Proteins co-purifying with YFP-tagged bromodomain factor BDF3 in Trypanosoma brucei bloodstream forms

BDF3 is one of several bromodomain proteins in Trypanosoma brucei. Bromodomains bind acetylated lysines on histones, and BDF3 is among the factors found at sites where RNA polymerase II transcription starts. BDF3 was tagged with YFP at its own gene locus in bloodstream-form parasites and pulled down with anti-GFP beads from mild detergent lysates, and the result was compared with the same pull-down from untagged parental cells.

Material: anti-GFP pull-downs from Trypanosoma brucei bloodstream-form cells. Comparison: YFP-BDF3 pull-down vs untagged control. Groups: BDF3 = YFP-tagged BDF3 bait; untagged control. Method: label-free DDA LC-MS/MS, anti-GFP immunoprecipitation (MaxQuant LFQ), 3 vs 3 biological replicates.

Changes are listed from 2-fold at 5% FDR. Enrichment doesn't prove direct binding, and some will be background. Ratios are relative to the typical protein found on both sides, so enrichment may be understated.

Of 494 proteins tested, 20 were enriched.

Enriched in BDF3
  ENT domain-containing protein (Tb11.02.2890)	54000×
  Bromo domain-containing protein (Tb11.01.1830)	43000×
  Uncharacterized protein (Tb09.211.4170)	17000×
  Dynein light chain (Tb11.0845)	140×
  Small ubiquitin protein, putative (Tb927.5.3210)	20×
  Histone H2A (Tb927.7.6360)	13×
  Histone H2B (Tb11.02.5250)	10×
  Histone H4 (Tb927.5.4170)	2.5×
  Histone H2B (Tb10.406.0330)	2.5×
  Nucleoporin (Tb11.02.0270)	2.3×
  Membrane-bound acid phosphatase 1 (Tb11.01.4701)	2×
  Lysine decarboxylase-like protein (Tb927.5.1460)	2×

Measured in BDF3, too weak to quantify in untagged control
  Uncharacterized protein (Tb927.4.2340)	3/3 replicates
  Uncharacterized protein (Tb927.3.4140)	3/3 replicates
  Uncharacterized protein (Tb927.7.2770)	3/3 replicates
  Histone acetyltransferase (Tb11.01.3380)	3/3 replicates
  Uncharacterized protein (Tb927.6.1070)	3/3 replicates
  Calpain-like protein, putative (TB927.1.2230)	3/3 replicates
  Ribonuclease, putative (Tb09.211.4350)	3/3 replicates
  YEATS domain-containing protein (Tb927.7.5310)	3/3 replicates

The most strongly enriched partners are an ENT-domain protein, a second bromodomain protein and an uncharacterized protein, and a histone acetyltransferase and a YEATS-domain protein were detected only with the bait. This resembles acetyl-reader and acetyltransferase assemblies found at promoters in other eukaryotes. Core histones H2A, H2B and H4 are also enriched, which fits a chromatin-bound complex.